**Felis catus Phosphoglucomutase 2 like 1 (PGM2L1) [A0A2I2UI05]**

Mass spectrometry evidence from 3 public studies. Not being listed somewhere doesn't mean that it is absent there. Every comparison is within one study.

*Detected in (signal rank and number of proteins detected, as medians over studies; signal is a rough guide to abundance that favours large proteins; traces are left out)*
brain  no. 450 of 1300 (1 study)
skeletal muscle  no. 1100 of 2100 (1 study)
oocytes  no. 2000 of 3200 (1 study)